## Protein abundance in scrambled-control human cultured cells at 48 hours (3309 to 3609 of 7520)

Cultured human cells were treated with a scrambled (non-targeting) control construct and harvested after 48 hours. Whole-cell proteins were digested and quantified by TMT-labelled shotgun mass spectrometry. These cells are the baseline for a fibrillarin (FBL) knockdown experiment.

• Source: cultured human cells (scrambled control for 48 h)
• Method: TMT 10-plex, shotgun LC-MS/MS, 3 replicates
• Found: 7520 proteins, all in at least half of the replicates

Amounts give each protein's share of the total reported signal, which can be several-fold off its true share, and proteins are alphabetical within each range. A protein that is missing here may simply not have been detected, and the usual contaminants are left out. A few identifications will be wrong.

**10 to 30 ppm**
• ABCC1 Multidrug resistance-associated protein 1
• ABHD12 Lysophosphatidylserine lipase ABHD12
• ABHD16A Phosphatidylserine lipase ABHD16A
• ABI2 Abl interactor 2
• ACAD9 Complex I assembly factor ACAD9, mitochondrial
• ACOX3 Peroxisomal acyl-coenzyme A oxidase 3
• ACTR10 Actin-related protein 10
• AFDN Afadin
• AGO1 Protein argonaute-1
• AKAP8 A-kinase anchor protein 8
• ALDH4A1 Delta-1-pyrroline-5-carboxylate dehydrogenase, mitochondrial
• ALG5 Dolichyl-phosphate beta-glucosyltransferase
• ANKRD50 Ankyrin repeat domain-containing protein 50
• ARFGAP2 ADP-ribosylation factor GTPase-activating protein 2
• ARL6IP4 ADP-ribosylation factor-like protein 6-interacting protein 4
• ARMCX2 Armadillo repeat-containing X-linked protein 2
• ASAH1 Acid ceramidase
• ASCC1 Activating signal cointegrator 1 complex subunit 1
• ASF1A Histone chaperone ASF1A
• ATM Serine-protein kinase ATM
• ATP5F1D ATP synthase F(1) complex subunit delta, mitochondrial
• BABAM1 BRISC and BRCA1-A complex member 1
• BCAT1 Branched-chain-amino-acid aminotransferase, cytosolic
• BCL10 B-cell lymphoma/leukemia 10
• BCR Breakpoint cluster region protein
• BET1 BET1 homolog
• BICD2 Protein bicaudal D homolog 2
• BMI1 Polycomb complex protein BMI-1
• BNIP2 BCL2/adenovirus E1B 19 kDa protein-interacting protein 2
• BPHL Serine hydrolase BPHL
• BRD3 Bromodomain-containing protein 3
• BRMS1L Breast cancer metastasis-suppressor 1-like protein
• C18orf32 UPF0729 protein C18orf32
• C4B Complement C4-B
• CAVIN3 Caveolae-associated protein 3
• CCDC12 Coiled-coil domain-containing protein 12
• CCDC9 Coiled-coil domain-containing protein 9
• CCRL2 C-C chemokine receptor-like 2
• CD320 CD320 antigen
• CD82 CD82 antigen
• CDKN2AIP CDKN2A-interacting protein
• CEP170B Centrosomal protein of 170 kDa protein B
• CEP350 Centrosome-associated protein 350
• CHAMP1 Chromosome alignment-maintaining phosphoprotein 1
• CHST11 Carbohydrate sulfotransferase 11
• CHST12 Carbohydrate sulfotransferase 12
• CIAO2B Cytosolic iron-sulfur assembly component 2B
• CKM Creatine kinase M-type
• CKS2 Cyclin-dependent kinases regulatory subunit 2
• CLCN7 H(+)/Cl(-) exchange transporter 7
• CLNS1A Methylosome subunit pICln
• COG1 Conserved oligomeric Golgi complex subunit 1
• COG3 Conserved oligomeric Golgi complex subunit 3
• COMMD4 COMM domain-containing protein 4
• COPS8 COP9 signalosome complex subunit 8
• COX7A2L Cytochrome c oxidase subunit 7A2-like, mitochondrial
• CRYBG1 Beta/gamma crystallin domain-containing protein 1
• CSNK1G2 Casein kinase I isoform gamma-2
• CWC15 Spliceosome-associated protein CWC15 homolog
• CWC22 Pre-mRNA-splicing factor CWC22 homolog
• CWF19L1 CWF19-like protein 1
• CYBA Cytochrome b-245 light chain
• DAD1 Dolichyl-diphosphooligosaccharide--protein glycosyltransferase subunit DAD1
• DAPK3 Death-associated protein kinase 3
• DARS2 Aspartate--tRNA ligase, mitochondrial
• DBI Acyl-CoA-binding protein
• DBR1 Lariat debranching enzyme
• DCAF7 DDB1- and CUL4-associated factor 7
• DCUN1D1 DCN1-like protein 1
• DCUN1D5 DCN1-like protein 5
• DDX10 Probable ATP-dependent RNA helicase DDX10
• DENND10 DENN domain-containing protein 10
• DHX37 Probable ATP-dependent RNA helicase DHX37
• DIAPH2 Protein diaphanous homolog 2
• DNAJC10 DnaJ homolog subfamily C member 10
• DOCK1 Dedicator of cytokinesis protein 1
• DPAGT1 UDP-N-acetylglucosamine--dolichyl-phosphate N-acetylglucosaminephosphotransferase
• DPF2 Zinc finger protein ubi-d4
• EARS2 Nondiscriminating glutamyl-tRNA synthetase EARS2, mitochondrial
• EDC3 Enhancer of mRNA-decapping protein 3
• EHBP1 EH domain-binding protein 1
• EHMT2 Histone-lysine N-methyltransferase EHMT2
• EIF1 Eukaryotic translation initiation factor 1
• ELP4 Elongator complex protein 4
• EMC10 ER membrane protein complex subunit 10
• ENDOG Endonuclease G, mitochondrial
• ENPP1 Ectonucleotide pyrophosphatase/phosphodiesterase family member 1
• EP400 E1A-binding protein p400
• EPN1 Epsin-1
• EPS8 Epidermal growth factor receptor kinase substrate 8
• EXOC3 Exocyst complex component 3
• EXOSC4 Exosome complex component RRP41
• EXTL2 Exostosin-like 2
• EZH2 Histone-lysine N-methyltransferase EZH2
• FAM117A Protein FAM117A
• FAM25A Protein FAM25A
• FAM98B Protein FAM98B
• FBLIM1 Filamin-binding LIM protein 1
• FDX1 Adrenodoxin, mitochondrial
• FECH Ferrochelatase, mitochondrial
• FKBP10 Peptidyl-prolyl cis-trans isomerase FKBP10
• FKBP15 FK506-binding protein 15
• FRG1 Protein FRG1
• GADD45GIP1 Large ribosomal subunit protein mL64
• GATAD2B Transcriptional repressor p66-beta
• GATD3B Putative glutamine amidotransferase-like class 1 domain-containing protein 3B, mitochondrial
• GBP3 Guanylate-binding protein 3
• GGPS1 Geranylgeranyl pyrophosphate synthase
• GHDC GH3 domain-containing protein
• GLYR1 Cytokine-like nuclear factor N-PAC
• GNAZ Guanine nucleotide-binding protein G(z) subunit alpha
• GPAT4 Glycerol-3-phosphate acyltransferase 4
• GSDMD Gasdermin-D
• GSTZ1 Maleylacetoacetate isomerase
• GTF2A2 Transcription initiation factor IIA subunit 2
• GTF2H2 General transcription factor IIH subunit 2
• GUF1 Translation factor GUF1, mitochondrial
• HELZ2 3'-5' exoribonuclease HELZ2
• HEXA Beta-hexosaminidase subunit alpha
• HS2ST1 Heparan sulfate 2-O-sulfotransferase 1
• HSPB8 Heat shock protein beta-8
• IFI35 Interferon-induced 35 kDa protein
• IGFBP7 Insulin-like growth factor-binding protein 7
• IKBKB Inhibitor of nuclear factor kappa-B kinase subunit beta
• ITPA Inosine triphosphate pyrophosphatase
• ITSN2 Intersectin-2
• IWS1 Protein IWS1 homolog
• KIAA2013 Uncharacterized protein KIAA2013
• KIDINS220 Kinase D-interacting substrate of 220 kDa
• KIF3A Kinesin-like protein KIF3A
• KMT2A Histone-lysine N-methyltransferase 2A
• KNOP1 Lysine-rich nucleolar protein 1
• KYNU Kynureninase
• LANCL1 Glutathione S-transferase LANCL1
• LANCL2 LanC-like protein 2
• LCLAT1 Lysocardiolipin acyltransferase 1
• LEMD3 Inner nuclear membrane protein Man1
• LEO1 RNA polymerase-associated protein LEO1
• LMAN2L VIP36-like protein
• LRP10 Low-density lipoprotein receptor-related protein 10
• LRP8 Low-density lipoprotein receptor-related protein 8
• LRRC57 Leucine-rich repeat-containing protein 57
• LSR Lipolysis-stimulated lipoprotein receptor
• LZIC Protein LZIC
• MAN2B1 Lysosomal alpha-mannosidase
• MARK1 Serine/threonine-protein kinase MARK1
• MED16 Mediator of RNA polymerase II transcription subunit 16
• MGLL Monoglyceride lipase
• MICAL3 [F-actin]-monooxygenase MICAL3
• MKRN2 E3 ubiquitin-protein ligase makorin-2
• MLH1 DNA mismatch repair protein Mlh1
• MMTAG2 Multiple myeloma tumor-associated protein 2
• MOCS3 Adenylyltransferase and sulfurtransferase MOCS3
• MRM3 rRNA methyltransferase 3, mitochondrial
• MRPL21 Large ribosomal subunit protein bL21m
• MRPL58 Large ribosomal subunit protein mL62
• MRPS12 Small ribosomal subunit protein uS12m
• MRRF Ribosome-recycling factor, mitochondrial
• MTIF2 Translation initiation factor IF-2, mitochondrial
• MTMR12 Myotubularin-related protein 12
• MTR Methionine synthase
• MTX2 Metaxin-2
• NBAS NBAS subunit of NRZ tethering complex
• NCOR1 Nuclear receptor corepressor 1
• NDUFB10 NADH dehydrogenase [ubiquinone] 1 beta subcomplex subunit 10
• NDUFB3 NADH dehydrogenase [ubiquinone] 1 beta subcomplex subunit 3
• NDUFS7 NADH dehydrogenase [ubiquinone] iron-sulfur protein 7, mitochondrial
• NIPSNAP2 Protein NipSnap homolog 2
• NLE1 Notchless protein homolog 1
• NMRAL1 NmrA-like family domain-containing protein 1
• NOL7 U3 small nucleolar RNA-associated protein NOL7
• NQO2 Ribosyldihydronicotinamide dehydrogenase [quinone]
• NR2F2 COUP transcription factor 2
• NSA2 Ribosome biogenesis protein NSA2 homolog
• NSUN5 28S rRNA (cytosine-C(5))-methyltransferase
• NUDT19 Acyl-coenzyme A diphosphatase NUDT19
• NUF2 Kinetochore protein Nuf2
• OS9 Protein OS-9
• OSBPL1A Oxysterol-binding protein-related protein 1
• PAIP1 Polyadenylate-binding protein-interacting protein 1
• PAPOLA Poly(A) polymerase alpha
• PCIF1 mRNA (2'-O-methyladenosine-N(6)-)-methyltransferase
• PDCD2L Programmed cell death protein 2-like
• PDLIM4 PDZ and LIM domain protein 4
• PIGT GPI-anchor transamidase component PIGT
• PIK3C2A Phosphatidylinositol 4-phosphate 3-kinase C2 domain-containing subunit alpha
• PIK3R4 Phosphoinositide 3-kinase regulatory subunit 4
• PLXNA3 Plexin-A3
• POLE3 DNA polymerase epsilon subunit 3
• POLR1C DNA-directed RNA polymerases I and III subunit RPAC1
• PPIL3 Peptidyl-prolyl cis-trans isomerase-like 3
• PPP3R1 Calcineurin subunit B type 1
• PROCR Endothelial protein C receptor
• PROSER2 Proline and serine-rich protein 2
• PRR11 Proline-rich protein 11
• PRR5L Proline-rich protein 5-like
• PSMG4 Proteasome assembly chaperone 4
• PTER N-acetyltaurine hydrolase
• PTPN2 Tyrosine-protein phosphatase non-receptor type 2
• PTPRE Receptor-type tyrosine-protein phosphatase epsilon
• PXDN Peroxidasin homolog
• QPCTL Glutaminyl-peptide cyclotransferase-like protein
• QTRT1 Queuine tRNA-ribosyltransferase catalytic subunit 1
• RAB23 Ras-related protein Rab-23
• RAB34 Ras-related protein Rab-34
• RAD18 E3 ubiquitin-protein ligase RAD18
• RALBP1 RalA-binding protein 1
• RAP2C Ras-related protein Rap-2c
• RBFOX2 RNA binding protein fox-1 homolog 2
• RBX1 E3 ubiquitin-protein ligase RBX1
• RECQL ATP-dependent DNA helicase Q1
• RFC3 Replication factor C subunit 3
• RMDN3 Regulator of microtubule dynamics protein 3
• RNF167 E3 ubiquitin-protein ligase RNF167
• RPA3 Replication protein A 14 kDa subunit
• RPIA Ribose-5-phosphate isomerase
• RPP40 Ribonuclease P protein subunit p40
• RPRD2 Regulation of nuclear pre-mRNA domain-containing protein 2
• RRAGC Ras-related GTP-binding protein C
• RRP1B Ribosomal RNA processing protein 1 homolog B
• RRP36 Ribosomal RNA processing protein 36 homolog
• RSU1 Ras suppressor protein 1
• RTL8B Retrotransposon Gag-like protein 8B
• RTN4IP1 NAD(P)H oxidoreductase RTN4IP1, mitochondrial
• RYBP RING1 and YY1-binding protein
• SCAF1 Splicing factor, arginine/serine-rich 19
• SCAMP2 Secretory carrier-associated membrane protein 2
• SCO1 Protein SCO1 homolog, mitochondrial
• SEL1L Protein sel-1 homolog 1
• SELENOF Selenoprotein F
• SEMA3C Semaphorin-3C
• SH3BP4 SH3 domain-binding protein 4
• SLAIN1 SLAIN motif-containing protein 1
• SLC35A4 SLC35A4 upstream open reading frame protein
• SLC7A1 High affinity cationic amino acid transporter 1
• SLC7A5 Large neutral amino acids transporter small subunit 1
• SLU7 Pre-mRNA-splicing factor SLU7
• SMAP1 Stromal membrane-associated protein 1
• SMARCB1 SWI/SNF-related matrix-associated actin-dependent regulator of chromatin subfamily B member 1
• SNF8 Vacuolar-sorting protein SNF8
• SNRPE Small nuclear ribonucleoprotein E
• SNRPF Small nuclear ribonucleoprotein F
• SNX7 Sorting nexin-7
• SP140L Nuclear body protein SP140-like protein
• SPRY4 Protein sprouty homolog 4
• SRGAP1 SLIT-ROBO Rho GTPase-activating protein 1
• STAM2 Signal transducing adapter molecule 2
• STARD13 StAR-related lipid transfer protein 13
• STARD3NL STARD3 N-terminal-like protein
• STBD1 Starch-binding domain-containing protein 1
• STK25 Serine/threonine-protein kinase 25
• STRN4 Striatin-4
• STX12 Syntaxin-12
• SYNE1 Nesprin-1
• TACC2 Transforming acidic coiled-coil-containing protein 2
• TBC1D5 TBC1 domain family member 5
• TBL1Y F-box-like/WD repeat-containing protein TBL1Y
• TDP1 Tyrosyl-DNA phosphodiesterase 1
• TELO2 Telomere length regulation protein TEL2 homolog
• TFIP11 Tuftelin-interacting protein 11
• TK1 Thymidine kinase, cytosolic
• TMEM126A Transmembrane protein 126A
• TMEM245 Transmembrane protein 245
• TMEM30A Cell cycle control protein 50A
• TNRC6B Trinucleotide repeat-containing gene 6B protein
• TOE1 Target of EGR1 protein 1
• TOP3A DNA topoisomerase 3-alpha
• TOR1A Torsin-1A
• TRAM2 Translocating chain-associated membrane protein 2
• TSPAN6 Tetraspanin-6
• TUT7 Terminal uridylyltransferase 7
• TXLNG Gamma-taxilin
• TYK2 Non-receptor tyrosine-protein kinase TYK2
• UBE2E2 Ubiquitin-conjugating enzyme E2 E2
• UBE2E3 Ubiquitin-conjugating enzyme E2 E3
• UBE2G2 Ubiquitin-conjugating enzyme E2 G2
• UBE2H Ubiquitin-conjugating enzyme E2 H
• UBR5 E3 ubiquitin-protein ligase UBR5
• UBR7 Putative E3 ubiquitin-protein ligase UBR7
• UCK2 Uridine-cytidine kinase 2
• UFSP2 Ufm1-specific protease 2
• UQCC1 Ubiquinol-cytochrome c reductase complex assembly factor 1
• VMA21 Vacuolar ATPase assembly integral membrane protein VMA21
• VPS13C Intermembrane lipid transfer protein VPS13C
• VPS26B Vacuolar protein sorting-associated protein 26B
• VPS33B Vacuolar protein sorting-associated protein 33B
• VPS51 Vacuolar protein sorting-associated protein 51 homolog
• WDR55 WD repeat-containing protein 55
• WDR87 WD repeat-containing protein 87
• WIZ Protein Wiz
• WWP2 NEDD4-like E3 ubiquitin-protein ligase WWP2
• XRN1 5'-3' exoribonuclease 1
• YAF2 YY1-associated factor 2
• YIPF5 Protein YIPF5
• ZC3H7B Zinc finger CCCH domain-containing protein 7B
• ZDHHC5 Palmitoyltransferase ZDHHC5
• ZFP36L1 mRNA decay activator protein ZFP36L1
• ZFYVE16 Zinc finger FYVE domain-containing protein 16
• ZMYM4 Zinc finger MYM-type protein 4
• ZMYND8 MYND-type zinc finger-containing chromatin reader ZMYND8
• ZPR1 Zinc finger protein ZPR1